**Glycine max Clathrin heavy chain (GLYMA_14G058300)**

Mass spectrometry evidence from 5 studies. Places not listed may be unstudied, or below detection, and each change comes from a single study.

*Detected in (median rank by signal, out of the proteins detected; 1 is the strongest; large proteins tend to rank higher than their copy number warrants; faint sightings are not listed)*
leaf: #1000 of 7200 (1 study)
root: #1400 of 5500 (1 study)
alternative protein food: #2300 of 4300 (1 study)
seed: #2100 of 3500 (1 study)
radicle: #2100 of 3100 (1 study)